SMU1 (Suppressor of mec-8 and unc-52 protein homolog 1), Arabidopsis thaliana

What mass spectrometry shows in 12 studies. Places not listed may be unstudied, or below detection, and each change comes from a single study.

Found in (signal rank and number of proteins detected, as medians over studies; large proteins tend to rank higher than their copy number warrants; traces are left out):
cultured cells: no. 2600 of 4700 (2 studies, 1800 to 3400)
mature pollen: no. 2400 of 3700 (1 study)
root: no. 3400 of 6600 (3 studies, 2800 to 4000)
seed: no. 3800 of 7800 (1 study)

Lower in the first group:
Arabidopsis thaliana Col-0 plants; nitrogen starvation vs control with nitrogen: 2.6-fold (n=4)
Arabidopsis thaliana plants; nitrogen starvation vs control with nitrogen, in atg5 knockout: 5.3-fold (n=4)
Arabidopsis thaliana plants; nitrogen starvation vs control with nitrogen, in atg7 knockout: 3.4-fold (n=4)
Arabidopsis thaliana plants; nitrogen starvation vs control with nitrogen, in atg8 nine-gene mutant: 1.6-fold (n=4)

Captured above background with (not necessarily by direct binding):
streptavidin pull-downs from biotin-treated 7-day-old Arabidopsis thaliana seedlings; GBPL3-TurboID-3HA pull-down vs wild-type control pull-down: 17-fold (n=2)
streptavidin pull-downs from 10-day-old Arabidopsis thaliana seedlings; SR45-TurboID vs TurboID-YFP control: quantified only in SR45-TurboID (n=3)
streptavidin pull-downs from biotin-treated Arabidopsis thaliana seedlings expressing TurboID fusions; RSB-TurboID pull-down vs YFP-TurboID control: 3.6-fold (n=3)
GFP-trap pull-downs from nuclei of Arabidopsis thaliana shoot tissue; CHR4 pull-down vs YFP alone: 2.9-fold (n=3)